== A0A0D9SAF6 – ADF-H domain-containing protein, Chlorocebus sabaeus ==

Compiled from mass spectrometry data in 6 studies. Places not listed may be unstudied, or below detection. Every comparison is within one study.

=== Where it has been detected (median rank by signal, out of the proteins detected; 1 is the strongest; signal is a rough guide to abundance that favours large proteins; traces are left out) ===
- COS-7 cells | no. 140 of 7900 (1 study)
- Vero E6 cells (Chlorocebus sabaeus with Severe acute respiratory syndrome coronavirus 2) | no. 230 of 4300 (5 studies, 77 to 380)
- Vero E6 cells | no. 290 of 5100 (2 studies, 280 to 300)